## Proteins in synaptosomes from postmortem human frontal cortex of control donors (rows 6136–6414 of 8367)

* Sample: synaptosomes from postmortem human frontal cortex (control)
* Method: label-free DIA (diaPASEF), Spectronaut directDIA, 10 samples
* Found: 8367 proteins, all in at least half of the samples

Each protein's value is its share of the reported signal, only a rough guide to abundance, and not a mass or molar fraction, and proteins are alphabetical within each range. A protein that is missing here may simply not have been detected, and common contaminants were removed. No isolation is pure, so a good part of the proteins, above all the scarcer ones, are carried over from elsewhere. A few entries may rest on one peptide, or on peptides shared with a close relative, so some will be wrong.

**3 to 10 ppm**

| gene | name | annotated in |
| --- | --- | --- |
| AATK | Serine/threonine-protein kinase LMTK1 | membrane and cytoplasm |
| ABCC4 | ATP-binding cassette sub-family C member 4 | basolateral cell membrane and apical cell membrane |
| ABHD8 | Protein ABHD8 | cytoplasm |
| ABTB3 | Ankyrin repeat- and BTB/POZ domain-containing protein 3 | membrane |
| ACVR1B | Activin receptor type-1B | cell membrane |
| ADAM9 | Disintegrin and metalloproteinase domain-containing protein 9 | cell membrane and secreted |
| ADGRA1 | Adhesion G protein-coupled receptor A1 | membrane |
| AGBL4 | Cytosolic carboxypeptidase 6 | cytoplasm and cytosol |
| AIF1 | Allograft inflammatory factor 1 | cytoplasm and cytoskeleton |
| ALG3 | Dol-P-Man:Man(5)GlcNAc(2)-PP-Dol alpha-1,3-mannosyltransferase | endoplasmic reticulum |
| ALKBH5 | RNA demethylase ALKBH5 | nucleus |
| ANO3 | Anoctamin-3 | cell membrane |
| ANTXR1 | Anthrax toxin receptor 1 | cell membrane and cell projection |
| AP5B1 | AP-5 complex subunit beta-1 |  |
| ARHGEF25 | Rho guanine nucleotide exchange factor 25 | cell membrane and cytoplasm |
| ARHGEF26 | Rho guanine nucleotide exchange factor 26 | cell projection and ruffle |
| ARHGEF37 | Rho guanine nucleotide exchange factor 37 |  |
| ARHGEF40 | Rho guanine nucleotide exchange factor 40 | cytoplasm |
| ARL4C | ADP-ribosylation factor-like protein 4C | cell projection and filopodium |
| ASB3 | Ankyrin repeat and SOCS box protein 3 | cytoplasm |
| ATRN | Attractin | cell membrane and secreted |
| ATRNL1 | Attractin-like protein 1 | membrane |
| AVEN | Cell death regulator Aven | endomembrane system |
| BAG1 | BAG family molecular chaperone regulator 1 | nucleus and cytoplasm |
| BBS9 | Protein PTHB1 | cytoplasm and cytoskeleton |
| BNIP3 | BCL2/adenovirus E1B 19 kDa protein-interacting protein 3 | mitochondrion |
| BRD3OS | Uncharacterized protein BRD3OS |  |
| BRD4 | Bromodomain-containing protein 4 | nucleus and chromosome |
| BRINP3 | BMP/retinoic acid-inducible neural-specific protein 3 | secreted and mitochondrion |
| BTBD2 | BTB/POZ domain-containing protein 2 | cytoplasm |
| CARD9 | Caspase recruitment domain-containing protein 9 | cytoplasm |
| CASP3 | Caspase-3 | cytoplasm |
| CAV1 | Caveolin-1 | Golgi and cell membrane |
| CBLL1 | E3 ubiquitin-protein ligase Hakai | nucleus and nucleoplasm |
| CCDC12 | Coiled-coil domain-containing protein 12 |  |
| CCSER1 | Serine-rich coiled-coil domain-containing protein 1 |  |
| CD109 | CD109 antigen | cell membrane |
| CD72 | B-cell differentiation antigen CD72 | membrane |
| CDC27 | Cell division cycle protein 27 homolog | nucleus and cytoplasm |
| CDK9 | Cyclin-dependent kinase 9 | nucleus and cytoplasm |
| CHKB | Choline/ethanolamine kinase |  |
| CHRM3 | Muscarinic acetylcholine receptor M3 | cell membrane and postsynaptic cell membrane |
| CHST1 | Carbohydrate sulfotransferase 1 | Golgi |
| CLCC1 | Chloride channel CLIC-like protein 1 | endoplasmic reticulum |
| COG3 | Conserved oligomeric Golgi complex subunit 3 | Golgi |
| COG4 | Conserved oligomeric Golgi complex subunit 4 | cytoplasm and cytosol |
| COL4A2 | Collagen alpha-2(IV) chain | secreted and extracellular space |
| COL6A3 | Collagen alpha-3(VI) chain | secreted and extracellular space |
| CRNKL1 | Crooked neck-like protein 1 | nucleus |
| CRYGD | Gamma-crystallin D |  |
| CSMD1 | CUB and sushi domain-containing protein 1 | membrane |
| CWC15 | Spliceosome-associated protein CWC15 homolog | nucleus |
| DCTD | Deoxycytidylate deaminase |  |
| DCUN1D5 | DCN1-like protein 5 | nucleus and cytoplasm |
| DDX4 | Probable ATP-dependent RNA helicase DDX4 | cytoplasm and perinuclear region |
| DGAT1 | Diacylglycerol O-acyltransferase 1 | endoplasmic reticulum |
| DGKD | Diacylglycerol kinase delta | membrane and clathrin-coated pit |
| DHX57 | Putative ATP-dependent RNA helicase DHX57 |  |
| DICER1 | Endoribonuclease Dicer | cytoplasm and perinuclear region |
| DNAAF10 | Dynein axonemal assembly factor 10 | dynein axonemal particle |
| DNAAF5 | Dynein axonemal assembly factor 5 | cytoplasm and dynein axonemal particle |
| DNAJB12 | DnaJ homolog subfamily B member 12 | endoplasmic reticulum and nucleus |
| DOCK2 | Dedicator of cytokinesis protein 2 | endomembrane system and cytoplasm |
| DPH2 | 2-(3-amino-3-carboxypropyl)histidine synthase subunit 2 |  |
| DR1 | Protein Dr1 | nucleus |
| DUS2 | tRNA-dihydrouridine(20) synthase [NAD(P)+]-like | cytoplasm and endoplasmic reticulum |
| DUSP26 | Dual specificity protein phosphatase 26 | cytoplasm and nucleus |
| EDEM3 | ER degradation-enhancing alpha-mannosidase-like protein 3 | endoplasmic reticulum |
| EEPD1 | Endonuclease/exonuclease/phosphatase family domain-containing protein 1 |  |
| EFNB1 | Ephrin-B1 | cell membrane and membrane raft |
| EIF1AY | Eukaryotic translation initiation factor 1A, Y-chromosomal | cytoplasm |
| ELP5 | Elongator complex protein 5 | nucleus and cytoplasm |
| EMG1 | Ribosomal RNA small subunit methyltransferase NEP1 | nucleus and nucleolus |
| EMILIN3 | EMILIN-3 | secreted and extracellular space |
| EOGT | EGF domain-specific O-linked N-acetylglucosamine transferase | endoplasmic reticulum |
| EPS15 | Epidermal growth factor receptor substrate 15 | cytoplasm and cell membrane |
| F11R | Junctional adhesion molecule A | cell junction and tight junction |
| FADS1 | Acyl-CoA (8-3)-desaturase | endoplasmic reticulum and mitochondrion |
| FAM177A1 | Protein FAM177A1 |  |
| FAM20B | Glycosaminoglycan xylosylkinase | Golgi |
| FAM217B | Protein FAM217B |  |
| FBXL8 | F-box/LRR-repeat protein 8 |  |
| FBXO22 | F-box only protein 22 | cytoplasm and nucleus |
| FBXW9 | F-box/WD repeat-containing protein 9 |  |
| FCHO2 | F-BAR domain only protein 2 | membrane and clathrin-coated pit |
| FERMT3 | Fermitin family homolog 3 | cell projection and podosome |
| FGFR2 | Fibroblast growth factor receptor 2 | cell membrane and Golgi |
| FLCN | Folliculin | lysosome and cytoplasm |
| FLT1 | Vascular endothelial growth factor receptor 1 | cell membrane and endosome |
| FMN1 | Formin-1 | nucleus and cytoplasm |
| FUNDC1 | FUN14 domain-containing protein 1 | mitochondrion |
| GARNL3 | GTPase-activating Rap/Ran-GAP domain-like protein 3 |  |
| GBF1 | Golgi-specific brefeldin A-resistance guanine nucleotide exchange factor 1 | Golgi and endoplasmic reticulum |
| GGACT | Gamma-glutamylaminecyclotransferase |  |
| GNG13 | Guanine nucleotide-binding protein G(I)/G(S)/G(O) subunit gamma-13 | cell membrane |
| GOLGA4 | Golgin subfamily A member 4 | cytoplasm and Golgi |
| GPATCH11 | G patch domain-containing protein 11 | chromosome and centromere |
| GPATCH2 | G patch domain-containing protein 2 | nucleus and nucleolus |
| GPR155 | Lysosomal cholesterol signaling protein | lysosome |
| GPR89A/GPR89B | Golgi pH regulator A | Golgi |
| GPRASP1 | G-protein coupled receptor-associated sorting protein 1 | cytoplasm |
| GRB10 | Growth factor receptor-bound protein 10 | cytoplasm |
| GREM2 | Gremlin-2 | secreted |
| GRIK2 | Glutamate receptor ionotropic, kainate 2 | cell membrane and postsynaptic cell membrane |
| GRK5 | G protein-coupled receptor kinase 5 | cytoplasm and nucleus |
| GTF2F2 | General transcription factor IIF subunit 2 | nucleus |
| HAL | Histidine ammonia-lyase |  |
| HCN3 | Potassium/sodium hyperpolarization-activated cyclic nucleotide-gated channel 3 | cell membrane |
| HECA | Headcase protein homolog |  |
| HEPH | Hephaestin | basolateral cell membrane |
| HIKESHI | Protein Hikeshi | cytoplasm and cytosol |
| HLA-DMB | HLA class II histocompatibility antigen, DM beta chain | late endosome membrane and lysosome |
| HMG20A | High mobility group protein 20A | nucleus |
| HMGN1 | Non-histone chromosomal protein HMG-14 | nucleus and cytoplasm |
| HSD11B1 | 11-beta-hydroxysteroid dehydrogenase 1 | endoplasmic reticulum |
| HYCC1 | Hyccin | cytoplasm and cytosol |
| HYI | Putative hydroxypyruvate isomerase |  |
| IDUA | Alpha-L-iduronidase | lysosome |
| IFT25 | Intraflagellar transport protein 25 homolog | cell projection and cilium |
| IGFBP4 | Insulin-like growth factor-binding protein 4 | secreted |
| IGHMBP2 | DNA-binding protein SMUBP-2 | nucleus and cytoplasm |
| IGHV3-15 | Immunoglobulin heavy variable 3-15 | secreted and cell membrane |
| IGHV3-49 | Immunoglobulin heavy variable 3-49 | secreted and cell membrane |
| IGLV3-9 | Immunoglobulin lambda variable 3-9 | secreted and cell membrane |
| IL17D | Interleukin-17D | secreted |
| INAFM2 | Putative transmembrane protein INAFM2 | membrane |
| ISLR | Immunoglobulin superfamily containing leucine-rich repeat protein | secreted |
| IWS1 | Protein IWS1 homolog | nucleus |
| KBTBD2 | Kelch repeat and BTB domain-containing protein 2 |  |
| KCTD10 | BTB/POZ domain-containing adapter for CUL3-mediated RhoA degradation protein 3 | nucleus |
| KCTD7 | BTB/POZ domain-containing protein KCTD7 | cell membrane and cytoplasm |
| KLHL14 | Kelch-like protein 14 | cytoplasm and cytosol |
| LBR | Delta(14)-sterol reductase LBR | nucleus and endoplasmic reticulum |
| LMO3 | LIM domain only protein 3 |  |
| LMO4 | LIM domain transcription factor LMO4 |  |
| LNP1 | Leukemia NUP98 fusion partner 1 |  |
| LPCAT3 | Lysophospholipid acyltransferase 5 | endoplasmic reticulum |
| LPXN | Leupaxin | cytoplasm and cell junction |
| LRIG1 | Leucine-rich repeats and immunoglobulin-like domains protein 1 | cell membrane |
| LRP11 | Low-density lipoprotein receptor-related protein 11 | membrane |
| LZIC | Protein LZIC |  |
| MAGEE1 | Melanoma-associated antigen E1 | cytoplasm and perinuclear region |
| MAN2B1 | Lysosomal alpha-mannosidase | lysosome |
| MAPKAPK2 | MAP kinase-activated protein kinase 2 | cytoplasm and nucleus |
| MARCHF6 | E3 ubiquitin-protein ligase MARCHF6 | endoplasmic reticulum |
| MAVS | Mitochondrial antiviral-signaling protein | mitochondrion and peroxisome |
| MCOLN1 | Mucolipin-1 | late endosome membrane and lysosome |
| MGP | Matrix Gla protein | secreted |
| MICALL1 | MICAL-like protein 1 | recycling endosome membrane and late endosome membrane |
| MIGA2 | Mitoguardin 2 | mitochondrion |
| MINDY2 | Ubiquitin carboxyl-terminal hydrolase MINDY-2 |  |
| MKRN1 | E3 ubiquitin-protein ligase makorin-1 |  |
| MRPL52 | Large ribosomal subunit protein mL52 | mitochondrion |
| MTO1 | 5-taurinomethyluridine-[tRNA] synthase subunit MTO1, mitochondrial | mitochondrion |
| MUC5B | Mucin-5B | secreted |
| MYO10 | Unconventional myosin-X | cytoplasm and cytosol |
| MYO1E | Unconventional myosin-Ie | cytoplasm and cytoskeleton |
| NCBP1 | Nuclear cap-binding protein subunit 1 | nucleus and cytoplasm |
| NECAB3 | N-terminal EF-hand calcium-binding protein 3 | Golgi |
| NES | Nestin |  |
| NETO2 | Neuropilin and tolloid-like protein 2 | membrane |
| NHP2 | H/ACA ribonucleoprotein complex subunit 2 | nucleus and nucleolus |
| NHSL2 | NHS-like protein 2 |  |
| NOTCH2 | Neurogenic locus notch homolog protein 2 | cell membrane and nucleus |
| NRP2 | Neuropilin-2 | membrane and secreted |
| NUP153 | Nuclear pore complex protein Nup153 | nucleus and nuclear pore complex |
| NXT2/NXT1 | NTF2-related export protein 2 | nucleus and cytoplasm |
| OAS3 | 2'-5'-oligoadenylate synthase 3 | cytoplasm and nucleus |
| OSBPL11 | Oxysterol-binding protein-related protein 11 | late endosome membrane and Golgi |
| OSBPL7 | Oxysterol-binding protein-related protein 7 | cytoplasm and cytosol |
| OTUD7B | OTU domain-containing protein 7B | cytoplasm and nucleus |
| OXNAD1 | Oxidoreductase NAD-binding domain-containing protein 1 |  |
| PBLD | Phenazine biosynthesis-like domain-containing protein |  |
| PCNX3 | Pecanex-like protein 3 | membrane |
| PDE4C | 3',5'-cyclic-AMP phosphodiesterase 4C | cell projection and cilium |
| PDZRN3 | E3 ubiquitin-protein ligase PDZRN3 | synapse and cytoplasm |
| PECR | Peroxisomal trans-2-enoyl-CoA reductase | peroxisome |
| PKNOX2 | Homeobox protein PKNOX2 | nucleus |
| PLEKHO1 | Pleckstrin homology domain-containing family O member 1 | cell membrane and nucleus |
| PLPP7 | Inactive phospholipid phosphatase 7 | nucleus and endoplasmic reticulum |
| PNKP | Bifunctional polynucleotide phosphatase/kinase | nucleus and chromosome |
| PNN | Pinin | nucleus and cell junction |
| POLG | DNA polymerase subunit gamma-1 | mitochondrion |
| POLR1C | DNA-directed RNA polymerases I and III subunit RPAC1 | nucleus and nucleolus |
| POLR2E | DNA-directed RNA polymerases I, II, and III subunit RPABC1 | nucleus and nucleolus |
| POMGNT1 | Protein O-linked-mannose beta-1,2-N-acetylglucosaminyltransferase 1 | Golgi |
| PPL | Periplakin | cell junction and desmosome |
| PPP1R3D | Protein phosphatase 1 regulatory subunit 3D |  |
| PRAG1 | Inactive tyrosine-protein kinase PRAG1 | cytoplasm and cell junction |
| PRAM1 | PML-RARA-regulated adapter molecule 1 |  |
| PRELID3A | PRELI domain containing protein 3A | mitochondrion |
| PRELID3B | PRELI domain containing protein 3B |  |
| PRKG1 | cGMP-dependent protein kinase 1 | cytoplasm |
| PSENEN | Gamma-secretase subunit PEN-2 | endoplasmic reticulum and Golgi |
| PSMB8 | Proteasome subunit beta type-8 | cytoplasm and nucleus |
| PSRC1 | Proline/serine-rich coiled-coil protein 1 | cytoplasm and cytoskeleton |
| PTK7 | Inactive tyrosine-protein kinase 7 | membrane and cell junction |
| RAB26 | Ras-related protein Rab-26 | Golgi and cytoplasmic vesicle |
| RARS2 | Probable arginine--tRNA ligase, mitochondrial | mitochondrion |
| RBM42 | RNA-binding protein 42 | nucleus and cytoplasm |
| RGS10 | Regulator of G-protein signaling 10 | cytoplasm and cytosol |
| RICTOR | Rapamycin-insensitive companion of mTOR | cell membrane and endoplasmic reticulum |
| RIOX2 | Ribosomal oxygenase 2 | nucleus and nucleolus |
| RMND5A | E3 ubiquitin-protein transferase RMND5A | nucleus and nucleoplasm |
| RNASEL | 2-5A-dependent ribonuclease | cytoplasm and mitochondrion |
| RNF146 | E3 ubiquitin-protein ligase RNF146 | cytoplasm and cytosol |
| RNF149 | E3 ubiquitin-protein ligase RNF149 | membrane |
| RNF20 | E3 ubiquitin-protein ligase BRE1A | nucleus |
| RPGR | X-linked retinitis pigmentosa GTPase regulator | cytoplasm and cytoskeleton |
| RTN2 | Reticulon-2 | endoplasmic reticulum and sarcoplasmic reticulum membrane |
| SAA2 | Serum amyloid A-2 protein | secreted |
| SAMD10 | Sterile alpha motif domain-containing protein 10 |  |
| SART1 | U4/U6.U5 tri-snRNP-associated protein 1 | nucleus |
| SATB2 | DNA-binding protein SATB2 | nucleus |
| SDF4 | 45 kDa calcium-binding protein | Golgi and cytoplasm |
| SELENOP | Selenoprotein P | secreted |
| SFRP1 | Secreted frizzled-related protein 1 | secreted |
| SIDT2 | SID1 transmembrane family member 2 | lysosome and cell membrane |
| SLAIN1 | SLAIN motif-containing protein 1 | cytoplasm and cytoskeleton |
| SLC23A2 | Solute carrier family 23 member 2 | cell membrane |
| SLC25A53 | Solute carrier family 25 member 53 | mitochondrion |
| SLC2A8 | Solute carrier family 2, facilitated glucose transporter member 8 | cell membrane and cytoplasmic vesicle membrane |
| SLC45A1 | Proton-associated sugar transporter A | membrane |
| SLC9B2 | Sodium/hydrogen exchanger 9B2 | cell membrane and mitochondrion |
| SMAP | Small acidic protein |  |
| SMG7 | Nonsense-mediated mRNA decay factor SMG7 | cytoplasm and nucleus |
| SNX13 | Sorting nexin-13 | early endosome membrane |
| SOWAHC | Ankyrin repeat domain-containing protein SOWAHC |  |
| SPAG1 | Sperm-associated antigen 1 | cytoplasm and dynein axonemal particle |
| SPP1 | Osteopontin | secreted |
| SRPK1 | SRSF protein kinase 1 | cytoplasm and nucleus |
| SSX2IP | Afadin- and alpha-actinin-binding protein | cell junction and adherens junction |
| STEAP3 | Metalloreductase STEAP3 | endosome membrane |
| STK10 | Serine/threonine-protein kinase 10 | cell membrane |
| STX10 | Syntaxin-10 | Golgi |
| SYT16 | Synaptotagmin-16 |  |
| TAP1 | Antigen peptide transporter 1 | endoplasmic reticulum |
| TDRP | Testis development-related protein | nucleus and cytoplasm |
| TGFBI | Transforming growth factor-beta-induced protein ig-h3 | secreted and extracellular space |
| THAP4 | Peroxynitrite isomerase THAP4 | cytoplasm and nucleus |
| THEM4 | Acyl-coenzyme A thioesterase THEM4 | cell membrane and cell projection |
| THTPA | Thiamine-triphosphatase | cytoplasm |
| THUMPD3 | tRNA (guanine(6)-N(2))-methyltransferase THUMP3 | cytoplasm |
| TLE5 | TLE family member 5 | nucleus |
| TMBIM6 | Bax inhibitor 1 | endoplasmic reticulum |
| TMEM132D | Transmembrane protein 132D | membrane |
| TMEM145 | Transmembrane protein 145 | membrane |
| TMEM165 | Putative divalent cation/proton antiporter TMEM165 | Golgi |
| TMEM181 | Transmembrane protein 181 | membrane |
| TMEM201 | Transmembrane protein 201 | nucleus and cytoplasm |
| TMEM229A | Transmembrane protein 229A | membrane |
| TMEM41A | Transmembrane protein 41A | membrane |
| TMEM50A | Transmembrane protein 50A | membrane |
| TMEM87B | Transmembrane protein 87B | Golgi |
| TRAFD1 | TRAF-type zinc finger domain-containing protein 1 |  |
| TRAM1 | Translocating chain-associated membrane protein 1 | endoplasmic reticulum |
| TRPT1 | tRNA 2'-phosphotransferase 1 |  |
| TSPAN8 | Tetraspanin-8 | cell membrane |
| TSPAN9 | Tetraspanin-9 | membrane |
| TTC27 | Tetratricopeptide repeat protein 27 |  |
| TTC4 | Tetratricopeptide repeat protein 4 | nucleus and nucleoplasm |
| TTC8 | Tetratricopeptide repeat protein 8 | cytoplasm and cytoskeleton |
| UCKL1 | Uridine-cytidine kinase-like 1 | cytoplasm and nucleus |
| UGDH | UDP-glucose 6-dehydrogenase |  |
| UNC119B | Protein unc-119 homolog B | cell projection and cilium |
| UNKL | Putative E3 ubiquitin-protein ligase UNKL | cytoplasm and nucleus |
| UQCC5 | Ubiquinol-cytochrome c reductase complex assembly factor 5 | mitochondrion |
| USP22 | Ubiquitin carboxyl-terminal hydrolase 22 | nucleus and cytoplasm |
| USP4 | Ubiquitin carboxyl-terminal hydrolase 4 | cytoplasm and nucleus |
| USP54 | Ubiquitin carboxyl-terminal hydrolase 54 |  |
| USP9Y | Ubiquitin carboxyl-terminal hydrolase 9Y |  |
| WASHC3 | WASH complex subunit 3 | early endosome |
| WDR35 | WD repeat-containing protein 35 | cytoplasm and cytoskeleton |
| WDTC1 | WD and tetratricopeptide repeats protein 1 |  |
| WLS | Protein wntless homolog | Golgi and cytoplasmic vesicle membrane |
| WWOX | WW domain-containing oxidoreductase | cytoplasm and nucleus |
| XKR7 | XK-related protein 7 | cell membrane |
| ZDHHC20 | Palmitoyltransferase ZDHHC20 | Golgi and cell membrane |
| ZNF511 | Zinc finger protein 511 | nucleus |